# vph1 (V-type proton ATPase subunit a), Schizosaccharomyces pombe

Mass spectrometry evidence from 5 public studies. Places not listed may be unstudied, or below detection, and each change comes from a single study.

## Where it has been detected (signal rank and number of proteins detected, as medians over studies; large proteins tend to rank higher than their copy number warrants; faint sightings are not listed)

  cultured cells  no. 660 of 2400 (4 studies, 650 to 940)

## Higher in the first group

  phosphate-free medium for 8 h vs before starvation, in Schizosaccharomyces pombe whole-cell lysates: 1.4×
  phosphate-free medium for 12 h vs before starvation, in Schizosaccharomyces pombe whole-cell lysates: 1.5×
  phosphate-free medium for 24 h vs before starvation, in Schizosaccharomyces pombe whole-cell lysates: 1.6×